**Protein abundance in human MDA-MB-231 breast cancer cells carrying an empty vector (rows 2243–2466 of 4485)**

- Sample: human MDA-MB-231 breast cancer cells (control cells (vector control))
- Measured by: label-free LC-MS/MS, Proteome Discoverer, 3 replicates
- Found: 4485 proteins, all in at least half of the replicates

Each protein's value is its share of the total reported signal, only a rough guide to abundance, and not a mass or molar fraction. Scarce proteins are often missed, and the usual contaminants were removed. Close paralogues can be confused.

| gene name | protein id | protein name | abundance (ppm) |
| --- | --- | --- | --- |
| TTC38 | Q5R3I4 | Tetratricopeptide repeat protein 38 | 39 |
| PLOD2 | O00469 | Procollagen-lysine,2-oxoglutarate 5-dioxygenase 2 | 39 |
| GADD45GIP1 | Q8TAE8 | Large ribosomal subunit protein mL64 | 39 |
| QDPR | P09417 | Dihydropteridine reductase | 39 |
| SHC1 | P29353 | SHC-transforming protein 1 | 39 |
| AAMP | Q13685 | Angio-associated migratory cell protein | 39 |
| RASA1 | P20936 | Ras GTPase-activating protein 1 | 39 |
| NAGK | Q9UJ70 | N-acetyl-D-glucosamine kinase | 39 |
| MRPS34 | P82930 | Small ribosomal subunit protein mS34 | 39 |
| BUD31 | P41223 | Protein BUD31 homolog | 39 |
| GLUL | P15104 | Glutamine synthetase | 39 |
| DHPS | P49366 | Deoxyhypusine synthase | 39 |
| SIN3A | Q96ST3 | Paired amphipathic helix protein Sin3a | 39 |
| SRP19 | P09132 | Signal recognition particle 19 kDa protein | 39 |
| CASP3 | P42574 | Caspase-3 | 39 |
| KPNA1 | P52294 | Importin subunit alpha-5 | 39 |
| CTH | P32929 | Cystathionine gamma-lyase | 39 |
| AKAP8L | Q9ULX6 | A-kinase anchor protein 8-like | 38 |
| USP15 | Q9Y4E8 | Ubiquitin carboxyl-terminal hydrolase 15 | 38 |
| NDE1 | Q9NXR1 | Nuclear distribution protein nudE homolog 1 | 38 |
| ZC3H13 | Q5T200 | Zinc finger CCCH domain-containing protein 13 | 38 |
| DDX20 | Q9UHI6 | Probable ATP-dependent RNA helicase DDX20 | 38 |
| SCAMP4 | Q969E2 | Secretory carrier-associated membrane protein 4 | 38 |
| MARK2 | Q7KZI7 | Serine/threonine-protein kinase MARK2 | 38 |
| AP2S1 | P53680 | AP-2 complex subunit sigma | 38 |
| ADI1 | Q9BV57 | Acireductone dioxygenase | 38 |
| UBAC2 | Q8NBM4 | Ubiquitin-associated domain-containing protein 2 | 38 |
| TWF2 | Q6IBS0 | Twinfilin-2 | 38 |
| SAA1 | P0DJI8 | Serum amyloid A-1 protein | 38 |
| HYPK | Q9NX55 | Huntingtin-interacting protein K | 38 |
| EIF2B5 | Q13144 | Translation initiation factor eIF2B subunit epsilon | 38 |
| SMYD3 | Q9H7B4 | Histone-lysine N-methyltransferase SMYD3 | 38 |
| HEBP2 | Q9Y5Z4 | Heme-binding protein 2 | 38 |
| DIABLO | Q9NR28 | Diablo IAP-binding mitochondrial protein | 38 |
| NTMT1 | Q9BV86 | N-terminal Xaa-Pro-Lys N-methyltransferase 1 | 38 |
| XRCC1 | P18887 | DNA repair protein XRCC1 | 38 |
| HTATIP2 | Q9BUP3 | Protein HTATIP2 | 38 |
| RNF214 | Q8ND24 | RING finger protein 214 | 38 |
| COX7A2L | O14548 | Cytochrome c oxidase subunit 7A2-like, mitochondrial | 38 |
| CHP1 | Q99653 | Calcineurin B homologous protein 1 | 38 |
| MTPN | P58546 | Myotrophin | 38 |
| WASHC2A | Q641Q2 | WASH complex subunit 2A | 38 |
| CUL3 | Q13618 | Cullin-3 | 38 |
| YTHDC1 | Q96MU7 | YTH domain-containing protein 1 | 37 |
| SEPTIN10 | Q9P0V9 | Septin-10 | 37 |
| DBI | P07108 | Acyl-CoA-binding protein | 37 |
| CCDC137 | Q6PK04 | Coiled-coil domain-containing protein 137 | 37 |
| PPP1CC | P36873 | Serine/threonine-protein phosphatase PP1-gamma catalytic subunit | 37 |
| PHAX | Q9H814 | Phosphorylated adapter RNA export protein | 37 |
| CPSF3 | Q9UKF6 | Cleavage and polyadenylation specificity factor subunit 3 | 37 |
| MRPL47 | Q9HD33 | Large ribosomal subunit protein uL29m | 37 |
| SYNJ2 | O15056 | Synaptojanin-2 | 37 |
| NHP2 | Q9NX24 | H/ACA ribonucleoprotein complex subunit 2 | 37 |
| FLOT1 | O75955 | Flotillin-1 | 37 |
| ARFGAP1 | Q8N6T3 | ADP-ribosylation factor GTPase-activating protein 1 | 37 |
| SNAP29 | O95721 | Synaptosomal-associated protein 29 | 37 |
| ABI1 | Q8IZP0 | Abl interactor 1 | 37 |
| CD47 | Q08722 | Leukocyte surface antigen CD47 | 37 |
| ADPRS | Q9NX46 | ADP-ribosylhydrolase ARH3 | 37 |
| NIPSNAP2 | O75323 | Protein NipSnap homolog 2 | 37 |
| TAOK3 | Q9H2K8 | Serine/threonine-protein kinase TAO3 | 37 |
| MDC1 | Q14676 | Mediator of DNA damage checkpoint protein 1 | 37 |
| BTF3L4 | Q96K17 | Transcription factor BTF3 homolog 4 | 37 |
| BABAM1 | Q9NWV8 | BRISC and BRCA1-A complex member 1 | 37 |
| SMARCC1 | Q92922 | SWI/SNF complex subunit SMARCC1 | 37 |
| PRKCD | Q05655 | Protein kinase C delta type | 37 |
| CPSF1 | Q10570 | Cleavage and polyadenylation specificity factor subunit 1 | 37 |
| PTTG1IP | P53801 | Pituitary tumor-transforming gene 1 protein-interacting protein | 37 |
| ESF1 | Q9H501 | ESF1 homolog | 36 |
| PPWD1 | Q96BP3 | Peptidylprolyl isomerase domain and WD repeat-containing protein 1 | 36 |
| MDN1 | Q9NU22 | Midasin | 36 |
| ACSL5 | Q9ULC5 | Long-chain-fatty-acid--CoA ligase 5 | 36 |
| PALS2 | Q9NZW5 | Protein PALS2 | 36 |
| RTF2 | Q9BY42 | Replication termination factor 2 | 36 |
| CKAP2 | Q8WWK9 | Cytoskeleton-associated protein 2 | 36 |
| ENPP1 | P22413 | Ectonucleotide pyrophosphatase/phosphodiesterase family member 1 | 36 |
| PCM1 | Q15154 | Pericentriolar material 1 protein | 36 |
| CRNKL1 | Q9BZJ0 | Crooked neck-like protein 1 | 36 |
| COA7 | Q96BR5 | Cytochrome c oxidase assembly factor 7 | 36 |
| VTA1 | Q9NP79 | Vacuolar protein sorting-associated protein VTA1 homolog | 36 |
| PDCL3 | Q9H2J4 | Phosducin-like protein 3 | 36 |
| CBFB | Q13951 | Core-binding factor subunit beta | 36 |
| PPP1R7 | Q15435 | Protein phosphatase 1 regulatory subunit 7 | 36 |
| PATL1 | Q86TB9 | Protein PAT1 homolog 1 | 36 |
| ARF6 | P62330 | ADP-ribosylation factor 6 | 36 |
| DNAJC10 | Q8IXB1 | DnaJ homolog subfamily C member 10 | 36 |
| MRPL38 | Q96DV4 | Large ribosomal subunit protein mL38 | 36 |
| ABCF3 | Q9NUQ8 | ATP-binding cassette sub-family F member 3 | 36 |
| VAC14 | Q08AM6 | Protein VAC14 homolog | 36 |
| RRP9 | O43818 | U3 small nucleolar RNA-interacting protein 2 | 36 |
| P4HA2 | O15460 | Prolyl 4-hydroxylase subunit alpha-2 | 36 |
| MED8 | Q96G25 | Mediator of RNA polymerase II transcription subunit 8 | 35 |
| ARL6IP5 | O75915 | PRA1 family protein 3 | 35 |
| GBP2 | P32456 | Guanylate-binding protein 2 | 35 |
| GNE | Q9Y223 | Bifunctional UDP-N-acetylglucosamine 2-epimerase/N-acetylmannosamine kinase | 35 |
| RPF2 | Q9H7B2 | Ribosome production factor 2 homolog | 35 |
| KMT2A | Q03164 | Histone-lysine N-methyltransferase 2A | 35 |
| NOL6 | Q9H6R4 | Nucleolar protein 6 | 35 |
| SEC13 | P55735 | Protein SEC13 homolog | 35 |
| GOSR2 | O14653 | Golgi SNAP receptor complex member 2 | 35 |
| GIGYF2 | Q6Y7W6 | GRB10-interacting GYF protein 2 | 35 |
| TNS3 | Q68CZ2 | Tensin-3 | 35 |
| AP3S1 | Q92572 | AP-3 complex subunit sigma-1 | 35 |
| HNRNPLL | Q8WVV9 | Heterogeneous nuclear ribonucleoprotein L-like | 35 |
| SAAL1 | Q96ER3 | Protein SAAL1 | 35 |
| MRPL44 | Q9H9J2 | Large ribosomal subunit protein mL44 | 35 |
| TXLNG | Q9NUQ3 | Gamma-taxilin | 35 |
| ERGIC3 | Q9Y282 | Endoplasmic reticulum-Golgi intermediate compartment protein 3 | 35 |
| MRPS35 | P82673 | Small ribosomal subunit protein mS35 | 35 |
| RTF1 | Q92541 | RNA polymerase-associated protein RTF1 homolog | 35 |
| ARL1 | P40616 | ADP-ribosylation factor-like protein 1 | 35 |
| GNB4 | Q9HAV0 | Guanine nucleotide-binding protein subunit beta-4 | 35 |
| SMAP1 | Q8IYB5 | Stromal membrane-associated protein 1 | 34 |
| NUMB | P49757 | Protein numb homolog | 34 |
| GNPNAT1 | Q96EK6 | Glucosamine 6-phosphate N-acetyltransferase | 34 |
| NT5DC1 | Q5TFE4 | 5'-nucleotidase domain-containing protein 1 | 34 |
| AP3M1 | Q9Y2T2 | AP-3 complex subunit mu-1 | 34 |
| MYCBP | Q99417 | c-Myc-binding protein | 34 |
| TRIM56 | Q9BRZ2 | E3 ubiquitin-protein ligase TRIM56 | 34 |
| CIRBP | Q14011 | Cold-inducible RNA-binding protein | 34 |
| WARS2 | Q9UGM6 | Tryptophan--tRNA ligase, mitochondrial | 34 |
| CSNK1A1 | P48729 | Casein kinase I isoform alpha | 34 |
| SETD3 | Q86TU7 | Actin-histidine N-methyltransferase | 34 |
| MRM3 | Q9HC36 | rRNA methyltransferase 3, mitochondrial | 34 |
| MELTF | P08582 | Melanotransferrin | 34 |
| TMED4 | Q7Z7H5 | Transmembrane emp24 domain-containing protein 4 | 34 |
| EED | O75530 | Polycomb protein EED | 34 |
| DDX56 | Q9NY93 | Probable ATP-dependent RNA helicase DDX56 | 34 |
| EXOSC5 | Q9NQT4 | Exosome complex component RRP46 | 34 |
| SARS2 | Q9NP81 | Serine--tRNA ligase, mitochondrial | 34 |
| NUP160 | Q12769 | Nuclear pore complex protein Nup160 | 34 |
| CLIC6 | Q96NY7 | Chloride intracellular channel protein 6 | 34 |
| TBL2 | Q9Y4P3 | Transducin beta-like protein 2 | 34 |
| SRSF11 | Q05519 | Serine/arginine-rich splicing factor 11 | 34 |
| BCL2L1 | Q07817 | Bcl-2-like protein 1 | 34 |
| AFG2A | Q8NB90 | ATPase family gene 2 protein homolog A | 34 |
| EXOSC6 | Q5RKV6 | Exosome complex component MTR3 | 34 |
| AAR2 | Q9Y312 | Protein AAR2 homolog | 33 |
| ARHGEF12 | Q9NZN5 | Rho guanine nucleotide exchange factor 12 | 33 |
| OARD1 | Q9Y530 | ADP-ribose glycohydrolase OARD1 | 33 |
| BAIAP2 | Q9UQB8 | BAR/IMD domain-containing adapter protein 2 | 33 |
| CCDC9B | Q6ZUT6 | Coiled-coil domain-containing protein 9B | 33 |
| LYPLA2 | O95372 | Acyl-protein thioesterase 2 | 33 |
| AKR1A1 | P14550 | Aldo-keto reductase family 1 member A1 | 33 |
| METTL2B | Q6P1Q9 | tRNA N(3)-cytidine methyltransferase METTL2B | 33 |
| DCAF1 | Q9Y4B6 | DDB1- and CUL4-associated factor 1 | 33 |
| RNASEH2A | O75792 | Ribonuclease H2 subunit A | 33 |
| EMG1 | Q92979 | Ribosomal RNA small subunit methyltransferase NEP1 | 33 |
| MRPS7 | Q9Y2R9 | Small ribosomal subunit protein uS7m | 33 |
| MLKL | Q8NB16 | Mixed lineage kinase domain-like protein | 33 |
| NCSTN | Q92542 | Nicastrin | 33 |
| CC2D1A | Q6P1N0 | Coiled-coil and C2 domain-containing protein 1A | 33 |
| H2AC21 | Q8IUE6 | Histone H2A type 2-B | 33 |
| MYCBP2 | O75592 | E3 ubiquitin-protein ligase MYCBP2 | 33 |
| PTK7 | Q13308 | Inactive tyrosine-protein kinase 7 | 33 |
| DAZAP1 | Q96EP5 | DAZ-associated protein 1 | 33 |
| DERL1 | Q9BUN8 | Derlin-1 | 33 |
| TBC1D4 | O60343 | TBC1 domain family member 4 | 33 |
| TMED5 | Q9Y3A6 | Transmembrane emp24 domain-containing protein 5 | 33 |
| GEMIN4 | P57678 | Gem-associated protein 4 | 33 |
| QTRT1 | Q9BXR0 | Queuine tRNA-ribosyltransferase catalytic subunit 1 | 32 |
| NELFCD | Q8IXH7 | Negative elongation factor C/D | 32 |
| PDXDC1 | Q6P996 | Pyridoxal-dependent decarboxylase domain-containing protein 1 | 32 |
| CIAO1 | O76071 | Probable cytosolic iron-sulfur protein assembly protein CIAO1 | 32 |
| TMEM9 | Q9P0T7 | Proton-transporting V-type ATPase complex assembly regulator TMEM9 | 32 |
| ARL2 | P36404 | ADP-ribosylation factor-like protein 2 | 32 |
| CHAMP1 | Q96JM3 | Chromosome alignment-maintaining phosphoprotein 1 | 32 |
| CEP41 | Q9BYV8 | Centrosomal protein of 41 kDa | 32 |
| DBR1 | Q9UK59 | Lariat debranching enzyme | 32 |
| ABCB10 | Q9NRK6 | ATP-binding cassette sub-family B member 10, mitochondrial | 32 |
| PAK4 | O96013 | Serine/threonine-protein kinase PAK 4 | 32 |
| MRPS18B | Q9Y676 | Small ribosomal subunit protein mS40 | 32 |
| MIEF1 | L0R8F8 | Mitochondrial ribosome and complex I assembly factor AltMIEF1 | 32 |
| YTHDC2 | Q9H6S0 | 3'-5' RNA helicase YTHDC2 | 32 |
| BST2 | Q10589 | Bone marrow stromal antigen 2 | 32 |
| SEC24B | O95487 | Protein transport protein Sec24B | 32 |
| RAB5B | P61020 | Ras-related protein Rab-5B | 32 |
| SRGAP2 | O75044 | SLIT-ROBO Rho GTPase-activating protein 2 | 32 |
| UBL4A | P11441 | Ubiquitin-like protein 4A | 32 |
| NDUFS4 | O43181 | NADH dehydrogenase [ubiquinone] iron-sulfur protein 4, mitochondrial | 32 |
| NR3C1 | P04150 | Glucocorticoid receptor | 32 |
| OSTF1 | Q92882 | Osteoclast-stimulating factor 1 | 32 |
| HNRNPH2 | P55795 | Heterogeneous nuclear ribonucleoprotein H2 | 32 |
| RPAP3 | Q9H6T3 | RNA polymerase II-associated protein 3 | 32 |
| DPYD | Q12882 | Dihydropyrimidine dehydrogenase [NADP(+)] | 32 |
| PYCR3 | Q53H96 | Pyrroline-5-carboxylate reductase 3 | 31 |
| ITPA | Q9BY32 | Inosine triphosphate pyrophosphatase | 31 |
| SDCBP | O00560 | Syntenin-1 | 31 |
| RACGAP1 | Q9H0H5 | Rac GTPase-activating protein 1 | 31 |
| AARSD1 | Q9BTE6 | Alanyl-tRNA editing protein Aarsd1 | 31 |
| ABCC4 | O15439 | ATP-binding cassette sub-family C member 4 | 31 |
| EPDR1 | Q9UM22 | Mammalian ependymin-related protein 1 | 31 |
| RBM22 | Q9NW64 | Pre-mRNA-splicing factor RBM22 | 31 |
| SYAP1 | Q96A49 | Synapse-associated protein 1 | 31 |
| ACOT13 | Q9NPJ3 | Acyl-coenzyme A thioesterase 13 | 31 |
| YY1 | P25490 | Transcriptional repressor protein YY1 | 31 |
| FSCN1 | Q16658 | Fascin | 31 |
| RNGTT | O60942 | mRNA-capping enzyme | 31 |
| ACYP1 | P07311 | Acylphosphatase-1 | 31 |
| MRPL46 | Q9H2W6 | Large ribosomal subunit protein mL46 | 31 |
| STIM1 | Q13586 | Stromal interaction molecule 1 | 31 |
| TONSL | Q96HA7 | Tonsoku-like protein | 31 |
| FIS1 | Q9Y3D6 | Mitochondrial fission 1 protein | 31 |
| FHIT | P49789 | Bis(5'-adenosyl)-triphosphatase | 31 |
| POLR2H | P52434 | DNA-directed RNA polymerases I, II, and III subunit RPABC3 | 31 |
| UBE2H | P62256 | Ubiquitin-conjugating enzyme E2 H | 31 |
| ATL2 | Q8NHH9 | Atlastin-2 | 31 |
| ELOVL1 | Q9BW60 | Very long chain fatty acid elongase 1 | 31 |
| KIF15 | Q9NS87 | Kinesin-like protein KIF15 | 31 |
| PARP4 | Q9UKK3 | Protein mono-ADP-ribosyltransferase PARP4 | 31 |
| ARFGAP3 | Q9NP61 | ADP-ribosylation factor GTPase-activating protein 3 | 31 |
| RHOG | P84095 | Rho-related GTP-binding protein RhoG | 31 |
| TFIP11 | Q9UBB9 | Tuftelin-interacting protein 11 | 31 |
| HMGN4 | O00479 | High mobility group nucleosome-binding domain-containing protein 4 | 31 |
| POLDIP2 | Q9Y2S7 | Polymerase delta-interacting protein 2 | 31 |
| UBE2T | Q9NPD8 | Ubiquitin-conjugating enzyme E2 T | 31 |
| ANXA8L1 | Q5VT79 | Annexin A8-like protein 1 | 31 |
| STK3 | Q13188 | Serine/threonine-protein kinase 3 | 31 |
| MORF4L1 | Q9UBU8 | Mortality factor 4-like protein 1 | 30 |
| PUS3 | Q9BZE2 | tRNA pseudouridine(38/39) synthase | 30 |
| PRKAA1 | Q13131 | 5'-AMP-activated protein kinase catalytic subunit alpha-1 | 30 |
| GATAD2B | Q8WXI9 | Transcriptional repressor p66-beta | 30 |
| PCBD1 | P61457 | Pterin-4-alpha-carbinolamine dehydratase | 30 |
| SMARCA1 | P28370 | SWI/SNF-related matrix-associated actin-dependent regulator of chromatin subfamily A member 1 | 30 |